## Drosophila melanogaster Dmel\CG5116, FI04601p

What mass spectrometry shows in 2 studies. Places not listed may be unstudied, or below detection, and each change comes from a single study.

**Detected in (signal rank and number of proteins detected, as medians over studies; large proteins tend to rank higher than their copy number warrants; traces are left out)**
prepupa: no. 3300 of 6900 (1 study)

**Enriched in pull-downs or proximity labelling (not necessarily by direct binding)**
UV crosslinked vs non-crosslinked — oligo-dT polyA+ RNA pull-downs from Drosophila S2 cells — 40x (n=3)
formaldehyde crosslinked vs non-crosslinked — oligo-dT polyA+ RNA pull-downs from Drosophila S2 cells — 24x (n=3)